Homo sapiens PTPN13 Tyrosine-protein phosphatase non-receptor type 13 (entries 1 to 188 of 377)

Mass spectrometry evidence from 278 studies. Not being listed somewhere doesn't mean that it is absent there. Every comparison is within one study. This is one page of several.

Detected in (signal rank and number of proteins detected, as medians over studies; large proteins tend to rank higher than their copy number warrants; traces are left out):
D283 Med cells | no. 28 of 9600 (1 study)
mesangial cells | no. 320 of 6800 (1 study)
iPSC-derived retinal pigment epithelium | no. 700 of 7600 (1 study)
fibroblasts (Homo sapiens with Murine respirovirus) | no. 740 of 7300 (1 study)
SW1710 cells | no. 480 of 2500 (1 study)
urothelial cells (Homo sapiens with BK polyomavirus) | no. 850 of 7500 (1 study)
urothelial cells | no. 870 of 7500 (1 study)
Ewing sarcoma xenograft tumors (Homo sapiens with Mus musculus) | no. 760 of 5600 (1 study)
Ewing sarcoma cells | no. 1100 of 7300 (1 study)
renal proximal tubular epithelial cells | no. 1100 of 7500 (1 study)
HFFF-TERT fibroblasts (Homo sapiens with human cytomegalovirus) | no. 940 of 5800 (1 study)
renal proximal tubular epithelial cells (Homo sapiens with BK polyomavirus) | no. 1100 of 7500 (1 study)
embryoid bodies | no. 1100 of 7200 (1 study)
hESC-derived organoids | no. 1100 of 7200 (1 study)
HFFF2 cells | no. 1100 of 6700 (1 study)
pancreatic cancer cells | no. 930 of 4000 (1 study)
iPSC-derived cardiac cells | no. 1300 of 6800 (1 study)
kidney tubular epithelial cells | no. 1500 of 9200 (1 study)
embryonic stem cells | no. 1300 of 6900 (5 studies, 720 to 2000)
lung | no. 1400 of 6900 (2 studies, 1300 to 1400)
cultured breast cell line | no. 1400 of 6900 (1 study)
foreskin fibroblasts | no. 1400 of 7200 (1 study)
HFFF-TERT fibroblasts | no. 1400 of 6900 (2 studies, 940 to 1900)
JJN-3 cells | no. 1700 of 8400 (1 study)
N/TERT-1 keratinocytes | no. 1500 of 6900 (1 study)
HFFF-TERT fibroblasts (Homo sapiens with Vaccinia virus) | no. 1600 of 6900 (2 studies, 1100 to 2200)
meningioma | no. 680 of 1100 (1 study)
SCC13 cells | no. 1400 of 4400 (1 study)
HFFF-TERT fibroblasts (Homo sapiens with Human betaherpesvirus 5) | no. 1700 of 6200 (1 study)
Flp-In T-REx 293 cells | no. 2100 of 8300 (1 study)
TIG-3 cells | no. 1900 of 6700 (1 study)
proximal tubular epithelial cells | no. 1900 of 6400 (1 study)
MRC-5 cells | no. 1900 of 5900 (1 study)
MRC-5 cells (Homo sapiens with Simian adenovirus Y25 with Severe acute respiratory syndrome coronavirus 2) | no. 1900 of 5900 (1 study)
stem cell-derived cerebral organoids | no. 1900 of 5600 (1 study)
451Lu cells | no. 1600 of 4000 (1 study)
GSC456 glioblastoma stem cells | no. 2200 of 7000 (1 study)
iPSC-derived cardiomyocytes | no. 2500 of 8600 (2 studies, 2100 to 3000)
T-REx-293 cells | no. 2600 of 8900 (1 study)
induced pluripotent stem cells | no. 2400 of 7700 (11 studies, middle half 2000 to 3200)
lentoid bodies | no. 2600 of 8700 (1 study)
HEK293T cells (Homo sapiens with Severe acute respiratory syndrome coronavirus 2) | no. 2000 of 5200 (1 study)
RCC4 cells | no. 2200 of 6300 (1 study)
CHP-212 cells | no. 1200 of 1900 (1 study)
A673 cells | no. 2200 of 5900 (2 studies, 2000 to 2400)
cancer cell lines | no. 2500 of 7300 (1 study)
HaCaT cells (Homo sapiens with Human alphaherpesvirus 1) | no. 2200 of 5800 (1 study)
GP2d cells | no. 2300 of 6200 (1 study)
fibroblasts | no. 2300 of 6000 (4 studies, 760 to 3700)
iPSC-derived neural cells | no. 2700 of 8300 (1 study)
HMC3 cells | no. 2700 of 8200 (1 study)
kidney organoids | no. 2000 of 4200 (1 study)
TT cells | no. 2800 of 8100 (1 study)
keratinocytes | no. 2000 of 4300 (1 study)
bronchial epithelial cells | no. 2300 of 5500 (1 study)
retinal pigment epithelium | no. 2700 of 7100 (1 study)
HEK293 Flp-In cells | no. 2900 of 8400 (1 study)
iPSC-derived neuronal cells | no. 2800 of 7600 (1 study)
tear fluid | no. 1800 of 3200 (2 studies, 1700 to 1900)
bronchial epithelial cells (Homo sapiens with Severe acute respiratory syndrome coronavirus 2) | no. 2300 of 5400 (1 study)
bronchial epithelial cells (Homo sapiens with Severe acute respiratory syndrome-related coronavirus) | no. 2400 of 5400 (1 study)
KBM-7 cells | no. 2800 of 7500 (1 study)
HaCaT cells | no. 2700 of 7100 (4 studies, 2200 to 4800)
organotypic epidermis | no. 2700 of 6700 (1 study)
skin fibroblasts | no. 2200 of 4300 (2 studies, 1300 to 3100)
kidney tubulointerstitium | no. 2800 of 6800 (1 study)
neural stem cells | no. 3100 of 8400 (2 studies, 2900 to 3400)
mesenchymal stem cells | no. 2800 of 6900 (2 studies, 1300 to 4400)
synovial membrane | no. 2900 of 7000 (1 study)
NCI-H1650 cells | no. 2000 of 3300 (1 study)
SW1990 cells | no. 2900 of 7000 (1 study)
NCI-H929 cells | no. 3300 of 8500 (1 study)
QBI-293 cells | no. 3000 of 7000 (1 study)
iPSC-derived midbrain progenitor cells | no. 3000 of 6700 (1 study)
hCMEC/D3 cells | no. 2100 of 3200 (1 study)
LS180 cells | no. 3900 of 11000 (1 study)
1321N1 cells | no. 3900 of 11000 (1 study)
HAP1 cells | no. 3200 of 7200 (8 studies, middle half 2500 to 4700)
HLE-B3 cells | no. 2600 of 4600 (1 study)
ARPE-19 cells | no. 3500 of 8300 (1 study)
Flp-In 293 cells | no. 3500 of 7700 (1 study)
KCNR cells | no. 3700 of 8700 (1 study)
HEK293 cells | no. 3400 of 7100 (29 studies, middle half 2800 to 3900)
testis | no. 3100 of 5700 (1 study)
KYSE-270 cells | no. 3800 of 8300 (1 study)
T2 cells | no. 2800 of 4700 (1 study)
neural progenitor cells | no. 3600 of 7500 (2 studies, 3500 to 3700)
HEK293T cells | no. 3500 of 7000 (21 studies, middle half 2100 to 4200)
Hs 578T cells | no. 3200 of 5600 (2 studies, 2700 to 3600)
iPSC-derived astrocytes (Homo sapiens with JC polyomavirus) | no. 3700 of 7600 (1 study)
induced neurons | no. 3700 of 7600 (3 studies, 2000 to 5300)
dermal fibroblasts | no. 3400 of 6200 (4 studies, 1900 to 4300)
lymphoma cell lines | no. 4100 of 9100 (1 study)
BJ-5ta cells | no. 3500 of 6400 (1 study)
MDA-MB-468 cells | no. 4000 of 8200 (2 studies, 3200 to 4700)
293T cells | no. 3800 of 7600 (1 study)
SK-BR-3 cells | no. 3300 of 5600 (1 study)
H4 cells | no. 3200 of 5100 (1 study)
293T cells (Homo sapiens with Severe acute respiratory syndrome coronavirus 2) | no. 3900 of 7600 (1 study)
HK-2 cells (Homo sapiens with Severe acute respiratory syndrome coronavirus 2) | no. 3000 of 4300 (1 study)
ovarian clear cell carcinoma cells | no. 3600 of 6100 (1 study)
blastocyst | no. 3500 of 5800 (1 study)
MDA-MB-231 cells | no. 3900 of 7300 (3 studies, 3900 to 5700)
MD55A3 cells | no. 4100 of 7700 (1 study)
H9 embryonic stem cells | no. 3100 of 4600 (1 study)
skin tumor | no. 3800 of 6500 (1 study)
bone marrow mesenchymal stem cells | no. 3900 of 7100 (1 study)
LNCaP cells | no. 3700 of 6300 (1 study)
HFF-1 cells | no. 4000 of 7200 (2 studies, 3200 to 4900)
esophagus | no. 3700 of 6000 (1 study)
HL-60 cells | no. 3600 of 5900 (1 study)
BT-549 cells | no. 4100 of 7500 (1 study)
BT-474 cells | no. 3600 of 5600 (1 study)
NCI-H292 cells | no. 3700 of 6000 (1 study)
K029A cells | no. 3900 of 6600 (1 study)
osteoblasts | no. 4000 of 7100 (1 study)
MDA-MB-231-LM2 cells | no. 3600 of 5600 (1 study)
1BR3-hTERT cells | no. 4200 of 7400 (1 study)
NB1 cells | no. 4500 of 8300 (2 studies, 3000 to 6000)
Huh7 cells | no. 4800 of 9200 (2 studies, 4600 to 5000)
SH-SY5Y cells | no. 4600 of 8600 (6 studies, 1800 to 5200)
LNCaP AI cells | no. 4100 of 6700 (1 study)
iPSC-derived neurons | no. 4000 of 6300 (2 studies, 3200 to 4900)
A-498 cells | no. 4400 of 7400 (1 study)
bone marrow mesenchymal stromal cells | no. 4000 of 5800 (1 study)
MEL202 R625G-DEG cells | no. 4700 of 7900 (1 study)
Mast97 cells | no. 4900 of 8700 (1 study)
cultured adipocytes | no. 4100 of 6000 (1 study)
MCF10A cells | no. 4400 of 6800 (4 studies, 2600 to 5400)
kidney | no. 4300 of 6400 (1 study)
VCaP cells | no. 4500 of 7100 (1 study)
Huh7 cells (Homo sapiens with Severe acute respiratory syndrome coronavirus 2) | no. 4700 of 7600 (1 study)
BLM cells | no. 4700 of 7700 (1 study)
A431 cells | no. 4800 of 8000 (2 studies, 4500 to 5100)
skin organoid epidermis | no. 4600 of 7100 (1 study)
cultured cancer cells | no. 5000 of 8300 (1 study)
HT-1080 cells | no. 5100 of 8900 (1 study)
A549 cells | no. 5100 of 8600 (2 studies, 4300 to 5800)
DLD-1 cells | no. 4300 of 6100 (2 studies, 1800 to 6700)
osteosarcoma cells | no. 4600 of 7100 (1 study)
kidney cortex | no. 4300 of 6200 (1 study)
MAST109 cells | no. 5100 of 8700 (1 study)
SK-MEL-28 cells | no. 5800 of 11000 (1 study)
HMy2.C1R cells | no. 4900 of 7700 (1 study)
A2780 cells | no. 4800 of 7600 (2 studies, 4700 to 5000)
prefrontal cortex | no. 5200 of 8500 (1 study)
valve interstitial cells | no. 4900 of 7600 (1 study)
MCF7 cells | no. 5100 of 8200 (4 studies, 3200 to 5300)
SK-MEL-2 cells | no. 5200 of 8000 (1 study)
A549 cells (Homo sapiens with Influenza A virus) | no. 5600 of 8800 (2 studies, 5200 to 6000)
melanoma cells | no. 5200 of 7400 (1 study)
head and neck squamous cell carcinoma tumor | no. 5800 of 9200 (1 study)

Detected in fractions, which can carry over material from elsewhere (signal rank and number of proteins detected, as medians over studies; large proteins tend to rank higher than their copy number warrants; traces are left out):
retinal pigment epithelium, mitochondria-enriched fraction | no. 61 of 4100 (1 study)
fibroblasts, organelles (Homo sapiens with Murine respirovirus) | no. 520 of 6700 (1 study)
fibroblasts, organelles | no. 540 of 6700 (1 study)
fibroblasts, nucleus | no. 660 of 6600 (1 study)
urine, extracellular vesicles | no. 270 of 1100 (3 studies, 150 to 380)
fibroblasts, nucleus (Homo sapiens with Murine respirovirus) | no. 680 of 6600 (1 study)
HEK293T cells, extracellular vesicles | no. 730 of 4200 (1 study)
HEK293 cells, mitochondria | no. 760 of 3400 (1 study)
fibroblasts, cytosol | no. 1100 of 6100 (1 study)
fibroblasts, cytosol (Homo sapiens with Murine respirovirus) | no. 1100 of 5900 (1 study)
HEK293 cells, nucleoplasm | no. 1000 of 4000 (1 study)
HEK293T cells, microsomes | no. 1500 of 5600 (1 study)
A549 cells, early endosomes (Homo sapiens with Influenza A virus) | no. 2100 of 7400 (1 study)

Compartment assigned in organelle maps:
plasma membrane (UniProt gives cytoplasm and cytoskeleton) | HEK293 cells
cytosol | SGBS adipocytes

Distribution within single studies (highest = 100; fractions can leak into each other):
biliary tract cancer cell lines 100, bone cancer cell lines 53, kidney cancer cell lines 33, ovary cancer cell lines 24, down to haematopoietic and lymphoid cancer cell lines 7
HCC1954 cells 100, HCC1937 cells 84, SK-BR-3 cells 67, HCC70 cells 56, down to HCC1187 cells 34
CAL-51 cells 100, MDA-MB-157 cells 92, HCC1419 cells 90, HCC38 cells 62, down to BT-20 cells 44
induced pluripotent stem cells 100, HT-29 cells 58, RKO cells 9
ALL-PO cells 100, CCRF-SB cells 74, SEM cells 69, ALL-SIL cells 54, down to TMD5 cells 6
TT cells 100, KYSE-270 cells 41, COR-L24 cells 3
induced pluripotent stem cells 100, iPSC-derived endothelial cells 9
HEK293T cells 100, U2OS cells 40, RPE1 cells 39, HCT116 cells 31

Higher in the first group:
6 Gy irradiation (48 h) vs untreated, in PBRM1 knockout cells [human 1BR3-hTERT immortalized fibroblasts]: 1.7× (n=2)
term vs second trimester gestation [extracellular vesicles isolated from human amniotic fluid]: 6.2× (n=6)
development group (neonates and infants) vs children and adults [brain microvessels isolated from post-mortem human cortex]: 4× (n=10)
embryoid bodies vs iPSCs [embryoid bodies differentiated from human hi12 iPSCs vs human hi12 induced pluripotent stem cells]: 1.6× (n=3)
gefitinib-resistant HCC827/GR vs parental HCC827 [human HCC827 lung adenocarcinoma cells]: 2.9× (n=3)
TSPAN2 overexpression vs CD63 overexpression [extracellular vesicles from human HEK-293T cells]: 3.3× (n=3)
cysteine-free vs cysteine-containing medium, non-targeting siRNA [human HEK293T cells]: 1.9× (n=3)
HNF4A DNA-binding domain deletion vs wild type, at day 9 [hepatic progenitor cells (day 9 of differentiation) derived from human embryonic stem cells]: 2× (n=4)
HNF4A SUMO consensus motif mutant (K365R, D367A) vs wild type, at day 9 [hepatic progenitor cells (day 9 of differentiation) derived from human embryonic stem cells]: 1.6× (n=4)
HNF4A DNA-binding domain deletion vs wild type, at day 16 [immature hepatocytes (day 16 of differentiation) derived from human embryonic stem cells]: 2× (n=4)
serum starvation (0.01% FBS, 1 day) vs complete medium [proliferative early-passage human IMR90 lung fibroblasts]: 2.2× (n=3)
passage 0 vs day 17 of differentiation [human induced pluripotent stem cells differentiated into keratinocytes in culture]: 1.6× (n=5)
day 7 of differentiation vs day 0 iPSCs [human Ff-I01 iPSCs differentiated into hepatocyte-like cells in 2D culture]: 2.6× (n=3)